Gallus gallus Lysosome-associated membrane glycoprotein 2 (LAMP2)

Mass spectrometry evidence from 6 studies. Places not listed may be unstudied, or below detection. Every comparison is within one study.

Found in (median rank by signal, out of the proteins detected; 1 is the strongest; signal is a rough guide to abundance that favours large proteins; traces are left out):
DF-1 cells: no. 400 of 2800 (1 study)
DF-1 cells (Gallus gallus with Infectious bursal disease virus): no. 440 of 2900 (1 study)
brain: no. 2300 of 6300 (1 study)
DT40 cells: no. 2700 of 6100 (1 study)
chondrogenic micromass culture: no. 2700 of 5900 (1 study)
bursa of Fabricius (Gallus gallus with Reticuloendotheliosis virus): no. 3100 of 5600 (1 study)

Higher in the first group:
day 15 vs day 1 of chondrogenic culture — chondrogenic micromass cultures from chicken embryonic limb bud chondroprogenitor cells — 8.7x (n=3)
day 6 vs day 1 of chondrogenic culture — chondrogenic micromass cultures from chicken embryonic limb bud chondroprogenitor cells — 3.3x (n=3)

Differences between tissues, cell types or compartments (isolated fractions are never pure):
migrasomes (collagen) vs cell body — Gallus gallus embryo cells — 3.6x higher (n=3)
migrasomes (trypsin) vs cell body — Gallus gallus embryo cells — 3.1x higher (n=2)